# Akkermansia muciniphila arcB Ornithine carbamoyltransferase

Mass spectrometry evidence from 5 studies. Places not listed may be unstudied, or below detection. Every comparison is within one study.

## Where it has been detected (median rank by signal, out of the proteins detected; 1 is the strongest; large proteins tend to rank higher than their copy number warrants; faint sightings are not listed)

* cultured cells | rank 330 of 710 (3 studies, 100 to 380)
* feces (Mus musculus with Bacteroides caecimuris with Akkermansia muciniphila) | rank 2400 of 3900 (1 study)

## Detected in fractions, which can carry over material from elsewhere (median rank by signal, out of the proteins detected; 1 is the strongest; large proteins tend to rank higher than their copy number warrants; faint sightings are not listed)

* cultured cells, EV-free supernatant | rank 68 of 1000 (1 study)

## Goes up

* added Akkermansia muciniphila vs Bacteroides caecimuris alone, in control mice — feces of gnotobiotic mice colonized with Bacteroides caecimuris — quantified only in wild type, +Akkermansia (n=6)
* added Akkermansia muciniphila vs Bacteroides caecimuris alone, in Hsp60-deleted mice — feces of gnotobiotic mice colonized with Bacteroides caecimuris — quantified only in Hsp60 deletion, +Akkermansia (n=6)

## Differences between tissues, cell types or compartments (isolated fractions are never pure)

* extracellular vesicles vs EV-free supernatant — secreted fractions of Akkermansia muciniphila culture medium — 220-fold lower (n=3)